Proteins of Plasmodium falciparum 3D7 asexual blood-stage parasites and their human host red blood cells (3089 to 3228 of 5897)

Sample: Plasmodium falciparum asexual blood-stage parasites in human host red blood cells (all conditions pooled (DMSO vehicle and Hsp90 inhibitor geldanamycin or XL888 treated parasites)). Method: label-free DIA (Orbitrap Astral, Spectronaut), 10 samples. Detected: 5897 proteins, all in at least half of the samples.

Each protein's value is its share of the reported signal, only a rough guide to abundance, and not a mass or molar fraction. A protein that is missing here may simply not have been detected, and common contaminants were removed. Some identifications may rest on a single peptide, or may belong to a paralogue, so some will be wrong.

{"rank": 3089, "gene name": "CUL3", "protein id": "Q13618", "name": "Cullin-3", "organism": "Homo sapiens", "amount (ppm)": 42}
{"rank": 3090, "gene name": "ATXN3", "protein id": "P54252", "name": "Ataxin-3", "organism": "Homo sapiens", "amount (ppm)": 42}
{"rank": 3091, "gene name": "HGH1", "protein id": "Q9BTY7", "name": "Protein HGH1 homolog", "organism": "Homo sapiens", "amount (ppm)": 42}
{"rank": 3092, "gene name": "PF3D7_0209100", "protein id": "O96176", "name": "Patatin-like phospholipase, putative", "organism": "Plasmodium falciparum", "amount (ppm)": 42}
{"rank": 3093, "gene name": "PF3D7_1303000", "protein id": "Q8IET5", "name": "ATP synthase-associated protein, putative", "organism": "Plasmodium falciparum", "amount (ppm)": 42}
{"rank": 3094, "gene name": "PF3D7_1124100", "protein id": "Q8IIC2", "name": "BEACH domain-containing protein, putative", "organism": "Plasmodium falciparum", "amount (ppm)": 42}
{"rank": 3095, "gene name": "NEK9", "protein id": "Q8TD19", "name": "Serine/threonine-protein kinase Nek9", "organism": "Homo sapiens", "amount (ppm)": 42}
{"rank": 3096, "gene name": "PF3D7_0321800", "protein id": "O97292", "name": "WD repeat-containing protein, putative", "organism": "Plasmodium falciparum", "amount (ppm)": 42}
{"rank": 3097, "gene name": "PFN1", "protein id": "P07737", "name": "Profilin-1", "organism": "Homo sapiens", "amount (ppm)": 42}
{"rank": 3098, "gene name": "PF3D7_0214800", "protein id": "O96228", "name": "Uncharacterized protein", "organism": "Plasmodium falciparum", "amount (ppm)": 41}
{"rank": 3099, "gene name": "PF3D7_0630600", "protein id": "C6KTE1", "name": "Deubiquitinating enzyme MINDY-3/4 conserved domain-containing protein", "organism": "Plasmodium falciparum", "amount (ppm)": 41}
{"rank": 3100, "gene name": "BOLA2", "protein id": "Q9H3K6", "name": "BolA-like protein 2", "organism": "Homo sapiens", "amount (ppm)": 41}
{"rank": 3101, "gene name": "TCP11L2", "protein id": "Q8N4U5", "name": "T-complex protein 11-like protein 2", "organism": "Homo sapiens", "amount (ppm)": 41}
{"rank": 3102, "gene name": "SERINC3", "protein id": "Q13530", "name": "Serine incorporator 3", "organism": "Homo sapiens", "amount (ppm)": 41}
{"rank": 3103, "gene name": "PF3D7_1411100.1", "protein id": "Q8ILY4", "name": "Uncharacterized protein", "organism": "Plasmodium falciparum", "amount (ppm)": 41}
{"rank": 3104, "gene name": "PF3D7_0407800", "protein id": "Q9U0K8", "name": "Protein CINCH", "organism": "Plasmodium falciparum", "amount (ppm)": 41}
{"rank": 3105, "gene name": "RPS5", "protein id": "P46782", "name": "Small ribosomal subunit protein uS7", "organism": "Homo sapiens", "amount (ppm)": 41}
{"rank": 3106, "gene name": "PF3D7_0630400", "protein id": "C6KTD9", "name": "Uncharacterized protein", "organism": "Plasmodium falciparum", "amount (ppm)": 41}
{"rank": 3107, "gene name": "PF3D7_0608000", "protein id": "C6KSS8", "name": "methylated diphthine methylhydrolase", "organism": "Plasmodium falciparum", "amount (ppm)": 41}
{"rank": 3108, "gene name": "PF3D7_0918800", "protein id": "Q8I2W5", "name": "Dihydrouridine synthase, putative", "organism": "Plasmodium falciparum", "amount (ppm)": 41}
{"rank": 3109, "gene name": "PF3D7_1310700", "protein id": "Q8IEK9", "name": "RNA-binding protein, putative", "organism": "Plasmodium falciparum", "amount (ppm)": 41}
{"rank": 3110, "gene name": "WDR81", "protein id": "Q562E7", "name": "WD repeat-containing protein 81", "organism": "Homo sapiens", "amount (ppm)": 41}
{"rank": 3111, "gene name": "PF3D7_0521000", "protein id": "Q8I3Q2", "name": "Uncharacterized protein", "organism": "Plasmodium falciparum", "amount (ppm)": 41}
{"rank": 3112, "gene name": "PF3D7_0908000", "protein id": "C0H524", "name": "Plasma membrane protein 1, putative", "organism": "Plasmodium falciparum", "amount (ppm)": 41}
{"rank": 3113, "gene name": "PF3D7_0823700", "protein id": "Q8IB71", "name": "Mitochondrial import receptor subunit TOM7, putative", "organism": "Plasmodium falciparum", "amount (ppm)": 41}
{"rank": 3114, "gene name": "SufD", "protein id": "Q8IIW9", "name": "Iron-sulfur cluster assembly protein SufD", "organism": "Plasmodium falciparum", "amount (ppm)": 41}
{"rank": 3115, "gene name": "DAGLB", "protein id": "Q8NCG7", "name": "Diacylglycerol lipase-beta", "organism": "Homo sapiens", "amount (ppm)": 41}
{"rank": 3116, "gene name": "ASPSCR1", "protein id": "Q9BZE9", "name": "Tether containing UBX domain for GLUT4", "organism": "Homo sapiens", "amount (ppm)": 41}
{"rank": 3117, "gene name": "ZDHHC20", "protein id": "Q5W0Z9", "name": "Palmitoyltransferase ZDHHC20", "organism": "Homo sapiens", "amount (ppm)": 41}
{"rank": 3118, "gene name": "CD2AP", "protein id": "Q9Y5K6", "name": "CD2-associated protein", "organism": "Homo sapiens", "amount (ppm)": 41}
{"rank": 3119, "gene name": "PF3D7_1245300", "protein id": "Q8I4X8", "name": "NEDD8-conjugating enzyme UBC12, putative", "organism": "Plasmodium falciparum", "amount (ppm)": 41}
{"rank": 3120, "gene name": "PIP5K1A", "protein id": "Q99755", "name": "Phosphatidylinositol 4-phosphate 5-kinase type-1 alpha", "organism": "Homo sapiens", "amount (ppm)": 41}
{"rank": 3121, "gene name": "PF3D7_1123300", "protein id": "Q8IID0", "name": "RING zinc finger protein, putative", "organism": "Plasmodium falciparum", "amount (ppm)": 41}
{"rank": 3122, "gene name": "CCDC102A", "protein id": "Q96A19", "name": "Coiled-coil domain-containing protein 102A", "organism": "Homo sapiens", "amount (ppm)": 41}
{"rank": 3123, "gene name": "PF3D7_1422600", "protein id": "Q8ILM7", "name": "CLASP N-terminal domain-containing protein", "organism": "Plasmodium falciparum", "amount (ppm)": 41}
{"rank": 3124, "gene name": "FASN", "protein id": "P49327", "name": "Fatty acid synthase", "organism": "Homo sapiens", "amount (ppm)": 41}
{"rank": 3125, "gene name": "PF3D7_1325900", "protein id": "A0A5K1K8R5", "name": "Uncharacterized protein", "organism": "Plasmodium falciparum", "amount (ppm)": 41}
{"rank": 3126, "gene name": "PF3D7_1430900", "protein id": "Q8I6V2", "name": "Cytochrome c oxidase polypeptide II", "organism": "Plasmodium falciparum", "amount (ppm)": 41}
{"rank": 3127, "gene name": "PF3D7_0912100", "protein id": "Q8I331", "name": "Zinc finger protein, putative", "organism": "Plasmodium falciparum", "amount (ppm)": 41}
{"rank": 3128, "gene name": "DCTN2", "protein id": "Q13561", "name": "Dynactin subunit 2", "organism": "Homo sapiens", "amount (ppm)": 41}
{"rank": 3129, "gene name": "PF3D7_1324200", "protein id": "Q8IE75", "name": "Micro-fibrillar-associated protein, putative", "organism": "Plasmodium falciparum", "amount (ppm)": 41}
{"rank": 3130, "gene name": "PF3D7_0908300.2", "protein id": "A0A143ZZP8", "name": "THH1/TOM1/TOM3 domain-containing protein", "organism": "Plasmodium falciparum", "amount (ppm)": 41}
{"rank": 3131, "gene name": "STAMBP", "protein id": "O95630", "name": "STAM-binding protein", "organism": "Homo sapiens", "amount (ppm)": 41}
{"rank": 3132, "gene name": "PF3D7_1113300", "protein id": "Q8IIM9", "name": "UDP-galactose transporter, putative", "organism": "Plasmodium falciparum", "amount (ppm)": 41}
{"rank": 3133, "gene name": "PF3D7_0208100.1", "protein id": "O96168", "name": "C2 domain-containing protein", "organism": "Plasmodium falciparum", "amount (ppm)": 40}
{"rank": 3134, "gene name": "TXNDC17", "protein id": "Q9BRA2", "name": "Thioredoxin domain-containing protein 17", "organism": "Homo sapiens", "amount (ppm)": 40}
{"rank": 3135, "gene name": "PF3D7_0603700", "protein id": "C6KSN5", "name": "phenylalanine--tRNA ligase", "organism": "Plasmodium falciparum", "amount (ppm)": 40}
{"rank": 3136, "gene name": "REEP5", "protein id": "Q00765", "name": "Receptor expression-enhancing protein 5", "organism": "Homo sapiens", "amount (ppm)": 40}
{"rank": 3137, "gene name": "PF3D7_1018600", "protein id": "Q8IJL6", "name": "tRNA wybutosine-synthesizing protein, putative", "organism": "Plasmodium falciparum", "amount (ppm)": 40}
{"rank": 3138, "gene name": "SRSF3", "protein id": "P84103", "name": "Serine/arginine-rich splicing factor 3", "organism": "Homo sapiens", "amount (ppm)": 40}
{"rank": 3139, "gene name": "PRPSAP1", "protein id": "Q14558", "name": "Phosphoribosyl pyrophosphate synthase-associated protein 1", "organism": "Homo sapiens", "amount (ppm)": 40}
{"rank": 3140, "gene name": "PF3D7_0916200", "protein id": "Q8I2Z0", "name": "Uncharacterized protein", "organism": "Plasmodium falciparum", "amount (ppm)": 40}
{"rank": 3141, "gene name": "PF3D7_0205700.2", "protein id": "A0A143ZWH6", "name": "RNA-binding protein, putative", "organism": "Plasmodium falciparum", "amount (ppm)": 40}
{"rank": 3142, "gene name": "PF3D7_1449700", "protein id": "Q8IKX8", "name": "Exosome complex exonuclease RRP6", "organism": "Plasmodium falciparum", "amount (ppm)": 40}
{"rank": 3143, "gene name": "PF3D7_0210700", "protein id": "O96189", "name": "Syntaxin, Qa-SNARE family", "organism": "Plasmodium falciparum", "amount (ppm)": 40}
{"rank": 3144, "gene name": "SCN10A", "protein id": "Q9Y5Y9", "name": "Sodium channel protein type 10 subunit alpha", "organism": "Homo sapiens", "amount (ppm)": 40}
{"rank": 3145, "gene name": "PF3D7_1105500", "protein id": "Q8I714", "name": "Centrin-4", "organism": "Plasmodium falciparum", "amount (ppm)": 40}
{"rank": 3146, "gene name": "SUGT1", "protein id": "Q9Y2Z0", "name": "Protein SGT1 homolog", "organism": "Homo sapiens", "amount (ppm)": 40}
{"rank": 3147, "gene name": "YWHAQ", "protein id": "P27348", "name": "14-3-3 protein theta", "organism": "Homo sapiens", "amount (ppm)": 40}
{"rank": 3148, "gene name": "PF3D7_0407500", "protein id": "C0H498", "name": "Mitochondrial carrier protein, putative", "organism": "Plasmodium falciparum", "amount (ppm)": 40}
{"rank": 3149, "gene name": "CTDSP1", "protein id": "Q9GZU7", "name": "Carboxy-terminal domain RNA polymerase II polypeptide A small phosphatase 1", "organism": "Homo sapiens", "amount (ppm)": 40}
{"rank": 3150, "gene name": "ERP29", "protein id": "P30040", "name": "Endoplasmic reticulum resident protein 29", "organism": "Homo sapiens", "amount (ppm)": 40}
{"rank": 3151, "gene name": "DLST", "protein id": "P36957", "name": "Dihydrolipoyllysine-residue succinyltransferase component of 2-oxoglutarate dehydrogenase complex, mitochondrial", "organism": "Homo sapiens", "amount (ppm)": 40}
{"rank": 3152, "gene name": "PF3D7_1406100", "protein id": "Q8IM33", "name": "Tubby domain-containing protein, putative", "organism": "Plasmodium falciparum", "amount (ppm)": 40}
{"rank": 3153, "gene name": "PF3D7_0616000", "protein id": "C6KT01", "name": "pyridoxal kinase", "organism": "Plasmodium falciparum", "amount (ppm)": 40}
{"rank": 3154, "gene name": "PF3D7_0728900", "protein id": "C0H4P9", "name": "RNA-binding protein, putative", "organism": "Plasmodium falciparum", "amount (ppm)": 40}
{"rank": 3155, "gene name": "PF3D7_1139100", "protein id": "Q8IHX4", "name": "RNA-binding protein, putative", "organism": "Plasmodium falciparum", "amount (ppm)": 40}
{"rank": 3156, "gene name": "PF3D7_0405500", "protein id": "Q8I1X4", "name": "Uncharacterized protein", "organism": "Plasmodium falciparum", "amount (ppm)": 40}
{"rank": 3157, "gene name": "PRPSAP2", "protein id": "O60256", "name": "Phosphoribosyl pyrophosphate synthase-associated protein 2", "organism": "Homo sapiens", "amount (ppm)": 40}
{"rank": 3158, "gene name": "PF3D7_1028000", "protein id": "Q8IJC4", "name": "Methyltransferase, putative", "organism": "Plasmodium falciparum", "amount (ppm)": 40}
{"rank": 3159, "gene name": "PF3D7_0406000", "protein id": "Q8I1W8", "name": "Uncharacterized protein", "organism": "Plasmodium falciparum", "amount (ppm)": 40}
{"rank": 3160, "gene name": "PF3D7_1218400", "protein id": "Q8I5M4", "name": "Triose or hexose phosphate/phosphate translocator, putative", "organism": "Plasmodium falciparum", "amount (ppm)": 40}
{"rank": 3161, "gene name": "PF3D7_0731500", "protein id": "Q8IBE8", "name": "Erythrocyte binding antigen-175", "organism": "Plasmodium falciparum", "amount (ppm)": 40}
{"rank": 3162, "gene name": "PF3D7_1471000", "protein id": "Q8I717", "name": "RNA 3'-terminal phosphate cyclase-like protein, putative", "organism": "Plasmodium falciparum", "amount (ppm)": 40}
{"rank": 3163, "gene name": "GPX3", "protein id": "P22352", "name": "Glutathione peroxidase 3", "organism": "Homo sapiens", "amount (ppm)": 40}
{"rank": 3164, "gene name": "PF3D7_0416900", "protein id": "C0H4A9", "name": "WD repeat-containing protein", "organism": "Plasmodium falciparum", "amount (ppm)": 40}
{"rank": 3165, "gene name": "PF3D7_0319000", "protein id": "O77368", "name": "P-type ATPase, putative", "organism": "Plasmodium falciparum", "amount (ppm)": 40}
{"rank": 3166, "gene name": "PF3D7_1141800", "protein id": "Q8IHU7", "name": "EELM2 domain-containing protein, putative", "organism": "Plasmodium falciparum", "amount (ppm)": 40}
{"rank": 3167, "gene name": "PF3D7_0411100", "protein id": "Q9U0H7", "name": "Mediator of RNA polymerase II transcription subunit 8, putative", "organism": "Plasmodium falciparum", "amount (ppm)": 40}
{"rank": 3168, "gene name": "PF3D7_0724200", "protein id": "Q8IBL0", "name": "Type 2A phosphatase-associated protein 42, putative", "organism": "Plasmodium falciparum", "amount (ppm)": 40}
{"rank": 3169, "gene name": "TCEA1", "protein id": "P23193", "name": "Transcription elongation factor A protein 1", "organism": "Homo sapiens", "amount (ppm)": 40}
{"rank": 3170, "gene name": "PF3D7_1033900", "protein id": "Q8IJ70", "name": "E2 ubiquitin-conjugating enzyme", "organism": "Plasmodium falciparum", "amount (ppm)": 40}
{"rank": 3171, "gene name": "PF3D7_0609300", "protein id": "C6KSU0", "name": "Uncharacterized protein", "organism": "Plasmodium falciparum", "amount (ppm)": 40}
{"rank": 3172, "gene name": "PF3D7_1354900", "protein id": "Q8IDF2", "name": "Uncharacterized protein", "organism": "Plasmodium falciparum", "amount (ppm)": 40}
{"rank": 3173, "gene name": "PF3D7_1353500", "protein id": "Q8IDG5", "name": "RNA polymerase II transcription factor B subunit 4, putative", "organism": "Plasmodium falciparum", "amount (ppm)": 40}
{"rank": 3174, "gene name": "RPLP0", "protein id": "P05388", "name": "Large ribosomal subunit protein uL10", "organism": "Homo sapiens", "amount (ppm)": 40}
{"rank": 3175, "gene name": "PF3D7_1352000", "protein id": "A0A5K1K8H4", "name": "GTP-binding protein, putative", "organism": "Plasmodium falciparum", "amount (ppm)": 39}
{"rank": 3176, "gene name": "PFC0760c", "protein id": "O77384", "name": "Protein PFC0760c", "organism": "Plasmodium falciparum", "amount (ppm)": 39}
{"rank": 3177, "gene name": "SLC30A7", "protein id": "Q8NEW0", "name": "Zinc transporter 7", "organism": "Homo sapiens", "amount (ppm)": 39}
{"rank": 3178, "gene name": "PF3D7_1464500", "protein id": "Q8IKJ2", "name": "Uncharacterized protein", "organism": "Plasmodium falciparum", "amount (ppm)": 39}
{"rank": 3179, "gene name": "PF3D7_0416700", "protein id": "C0H4A8", "name": "CDGSH iron-sulfur domain-containing protein, putative", "organism": "Plasmodium falciparum", "amount (ppm)": 39}
{"rank": 3180, "gene name": "PF3D7_1327700", "protein id": "A0A5K1K8T6", "name": "Regulator of nonsense transcripts 3B, putative", "organism": "Plasmodium falciparum", "amount (ppm)": 39}
{"rank": 3181, "gene name": "DNAH6", "protein id": "Q9C0G6", "name": "Dynein axonemal heavy chain 6", "organism": "Homo sapiens", "amount (ppm)": 39}
{"rank": 3182, "gene name": "PF3D7_0930600.1", "protein id": "Q8I2K8", "name": "Peptidyl-prolyl cis-trans isomerase", "organism": "Plasmodium falciparum", "amount (ppm)": 39}
{"rank": 3183, "gene name": "PF3D7_0503500", "protein id": "Q8I466", "name": "Protein kinase, putative", "organism": "Plasmodium falciparum", "amount (ppm)": 39}
{"rank": 3184, "gene name": "SH3BGRL", "protein id": "O75368", "name": "Adapter SH3BGRL", "organism": "Homo sapiens", "amount (ppm)": 39}
{"rank": 3185, "gene name": "STX12", "protein id": "Q86Y82", "name": "Syntaxin-12", "organism": "Homo sapiens", "amount (ppm)": 39}
{"rank": 3186, "gene name": "PF3D7_1401600", "protein id": "Q8IM73", "name": "Plasmodium RESA N-terminal domain-containing protein", "organism": "Plasmodium falciparum", "amount (ppm)": 39}
{"rank": 3187, "gene name": "PHOSPHO1", "protein id": "Q8TCT1", "name": "Phosphoethanolamine/phosphocholine phosphatase", "organism": "Homo sapiens", "amount (ppm)": 39}
{"rank": 3188, "gene name": "FLNA", "protein id": "P21333", "name": "Filamin-A", "organism": "Homo sapiens", "amount (ppm)": 39}
{"rank": 3189, "gene name": "PIN4", "protein id": "Q9Y237", "name": "Peptidyl-prolyl cis-trans isomerase NIMA-interacting 4", "organism": "Homo sapiens", "amount (ppm)": 39}
{"rank": 3190, "gene name": "PF3D7_0722100", "protein id": "Q8I6Z3", "name": "Protein pelota homolog", "organism": "Plasmodium falciparum", "amount (ppm)": 39}
{"rank": 3191, "gene name": "PF3D7_0516000", "protein id": "Q8I3U8", "name": "RAP protein, putative", "organism": "Plasmodium falciparum", "amount (ppm)": 39}
{"rank": 3192, "gene name": "KPNA4", "protein id": "O00629", "name": "Importin subunit alpha-3", "organism": "Homo sapiens", "amount (ppm)": 39}
{"rank": 3193, "gene name": "PF3D7_1139800", "protein id": "Q8IHW8", "name": "Uncharacterized protein", "organism": "Plasmodium falciparum", "amount (ppm)": 39}
{"rank": 3194, "gene name": "PF3D7_1418900", "protein id": "C6S3H8", "name": "ATP-dependent RNA helicase", "organism": "Plasmodium falciparum", "amount (ppm)": 39}
{"rank": 3195, "gene name": "PF3D7_1458900", "protein id": "Q8IKP2", "name": "Golgi apparatus membrane protein TVP23 homolog", "organism": "Plasmodium falciparum", "amount (ppm)": 39}
{"rank": 3196, "gene name": "PF3D7_1251100", "protein id": "Q8I4S3", "name": "Uncharacterized protein", "organism": "Plasmodium falciparum", "amount (ppm)": 39}
{"rank": 3197, "gene name": "PF3D7_1363600", "protein id": "A0A5K1K954", "name": "Uncharacterized protein", "organism": "Plasmodium falciparum", "amount (ppm)": 39}
{"rank": 3198, "gene name": "PF3D7_0910200", "protein id": "Q8I350", "name": "Uncharacterized protein", "organism": "Plasmodium falciparum", "amount (ppm)": 39}
{"rank": 3199, "gene name": "WRNIP1", "protein id": "Q96S55", "name": "ATPase WRNIP1", "organism": "Homo sapiens", "amount (ppm)": 39}
{"rank": 3200, "gene name": "PF3D7_0422000", "protein id": "C0H4B9", "name": "Steroid dehydrogenase, putative", "organism": "Plasmodium falciparum", "amount (ppm)": 39}
{"rank": 3201, "gene name": "PF14_0175", "protein id": "Q8ILR9", "name": "Protein PF3D7_1417600", "organism": "Plasmodium falciparum", "amount (ppm)": 39}
{"rank": 3202, "gene name": "RBMX", "protein id": "P38159", "name": "RNA-binding motif protein, X chromosome", "organism": "Homo sapiens", "amount (ppm)": 39}
{"rank": 3203, "gene name": "PF3D7_1005000", "protein id": "Q8I716", "name": "methionine--tRNA ligase", "organism": "Plasmodium falciparum", "amount (ppm)": 39}
{"rank": 3204, "gene name": "PF3D7_1211200", "protein id": "Q8I5T8", "name": "Uncharacterized protein", "organism": "Plasmodium falciparum", "amount (ppm)": 39}
{"rank": 3205, "gene name": "PF3D7_0705000", "protein id": "Q8IC20", "name": "mRNA (guanine-N(7))-methyltransferase", "organism": "Plasmodium falciparum", "amount (ppm)": 39}
{"rank": 3206, "gene name": "MGAM", "protein id": "O43451", "name": "Maltase-glucoamylase", "organism": "Homo sapiens", "amount (ppm)": 39}
{"rank": 3207, "gene name": "ZC3HAV1", "protein id": "Q7Z2W4", "name": "Zinc finger CCCH-type antiviral protein 1", "organism": "Homo sapiens", "amount (ppm)": 39}
{"rank": 3208, "gene name": "PF3D7_0705300", "protein id": "Q8IC17", "name": "Origin recognition complex subunit 2", "organism": "Plasmodium falciparum", "amount (ppm)": 39}
{"rank": 3209, "gene name": "TMCO1", "protein id": "Q9UM00", "name": "Calcium load-activated calcium channel", "organism": "Homo sapiens", "amount (ppm)": 39}
{"rank": 3210, "gene name": "PF14_0045", "protein id": "Q8IM46", "name": "Uncharacterized protein PF3D7_1404800", "organism": "Plasmodium falciparum", "amount (ppm)": 39}
{"rank": 3211, "gene name": "PF3D7_1450000", "protein id": "Q8IKX5", "name": "Serine/threonine protein kinase, putative", "organism": "Plasmodium falciparum", "amount (ppm)": 39}
{"rank": 3212, "gene name": "PF3D7_0322300", "protein id": "O97295", "name": "O-acyltransferase", "organism": "Plasmodium falciparum", "amount (ppm)": 39}
{"rank": 3213, "gene name": "PF3D7_0603500", "protein id": "C6KSN3", "name": "Cation/H+ antiporter", "organism": "Plasmodium falciparum", "amount (ppm)": 39}
{"rank": 3214, "gene name": "PF3D7_1315500", "protein id": "Q8IEF9", "name": "Uncharacterized protein", "organism": "Plasmodium falciparum", "amount (ppm)": 39}
{"rank": 3215, "gene name": "SNX22", "protein id": "Q96L94", "name": "Sorting nexin-22", "organism": "Homo sapiens", "amount (ppm)": 39}
{"rank": 3216, "gene name": "PF3D7_1134500", "protein id": "Q8II19", "name": "GPI inositol-deacylase", "organism": "Plasmodium falciparum", "amount (ppm)": 39}
{"rank": 3217, "gene name": "PF3D7_0504900", "protein id": "C0H4C5", "name": "PPPDE domain-containing protein", "organism": "Plasmodium falciparum", "amount (ppm)": 39}
{"rank": 3218, "gene name": "ITGAX", "protein id": "P20702", "name": "Integrin alpha-X", "organism": "Homo sapiens", "amount (ppm)": 39}
{"rank": 3219, "gene name": "YKT6", "protein id": "O15498", "name": "Synaptobrevin homolog YKT6", "organism": "Homo sapiens", "amount (ppm)": 38}
{"rank": 3220, "gene name": "RAB23", "protein id": "Q9ULC3", "name": "Ras-related protein Rab-23", "organism": "Homo sapiens", "amount (ppm)": 38}
{"rank": 3221, "gene name": "PF3D7_1038100", "protein id": "Q8IJ27", "name": "GDP dissociation inhibitor, putative", "organism": "Plasmodium falciparum", "amount (ppm)": 38}
{"rank": 3222, "gene name": "DIS3L2", "protein id": "Q8IYB7", "name": "DIS3-like exonuclease 2", "organism": "Homo sapiens", "amount (ppm)": 38}
{"rank": 3223, "gene name": "VAMP3", "protein id": "Q15836", "name": "Vesicle-associated membrane protein 3", "organism": "Homo sapiens", "amount (ppm)": 38}
{"rank": 3224, "gene name": "PF3D7_0524900", "protein id": "Q8I3L6", "name": "tRNA 4-demethylwyosine synthase (AdoMet-dependent)", "organism": "Plasmodium falciparum", "amount (ppm)": 38}
{"rank": 3225, "gene name": "PF3D7_0301300", "protein id": "Q9Y013", "name": "Epoxide hydrolase 1", "organism": "Plasmodium falciparum", "amount (ppm)": 38}
{"rank": 3226, "gene name": "PF3D7_1327300", "protein id": "A0A5K1K8E0", "name": "Uncharacterized protein", "organism": "Plasmodium falciparum", "amount (ppm)": 38}
{"rank": 3227, "gene name": "PF3D7_1315600", "protein id": "C0H5B7", "name": "CDP-diacylglycerol--inositol 3-phosphatidyltransferase", "organism": "Plasmodium falciparum", "amount (ppm)": 38}
{"rank": 3228, "gene name": "PF3D7_1116100", "protein id": "C6S3F2", "name": "Serine esterase, putative", "organism": "Plasmodium falciparum", "amount (ppm)": 38}